# A0A2R8Q6F5 (Uncharacterized protein) in Danio rerio

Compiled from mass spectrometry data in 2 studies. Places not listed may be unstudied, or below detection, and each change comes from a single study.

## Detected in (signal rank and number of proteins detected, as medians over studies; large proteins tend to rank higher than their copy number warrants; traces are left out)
• eye: rank 1600 of 2700 (1 study)
• larva: rank 3800 of 6000 (1 study)

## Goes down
• bbs1 knockout vs wild type, in whole eyes of adult zebrafish: 4.5-fold (n=4)